Title: Equus caballus Tropomodulin 3 (TMOD3) [A0A9L0SYN8]

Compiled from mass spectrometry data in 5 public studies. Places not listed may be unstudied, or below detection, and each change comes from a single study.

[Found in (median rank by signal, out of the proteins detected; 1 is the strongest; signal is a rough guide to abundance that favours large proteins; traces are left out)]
common digital extensor tendon [#600 of 3800 (1 study)]
superficial digital flexor tendon [#660 of 4600 (1 study)]
deep digital flexor tendon [#680 of 3900 (1 study)]
myofibroblasts [#710 of 3200 (1 study)]
synovial fluid [#340 of 670 (1 study)]
endometrium [#750 of 2000 (1 study)]
articular cartilage [#2000 of 3000 (1 study)]